## gcat, 2-amino-3-ketobutyrate coenzyme A ligase, mitochondrial, Danio rerio

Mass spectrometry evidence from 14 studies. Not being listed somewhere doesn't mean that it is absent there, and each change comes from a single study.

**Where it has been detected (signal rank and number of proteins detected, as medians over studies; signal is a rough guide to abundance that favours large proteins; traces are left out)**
• liver	#190 of 3000 (2 studies, 110 to 270)
• atrium	#320 of 5300 (1 study)
• ventricle	#330 of 5000 (1 study)
• larval trunk	#380 of 5700 (1 study)
• embryo	#310 of 3800 (3 studies, 290 to 840)
• sperm	#370 of 4700 (1 study)
• larva	#530 of 6000 (1 study)
• heart atrium	#220 of 830 (1 study)
• gut	#180 of 480 (1 study)
• PAC2 cells	#750 of 6400 (1 study)
• heart	#420 of 1200 (1 study)
• endothelial cells	#830 of 2000 (1 study)
• testis	#710 of 1100 (1 study)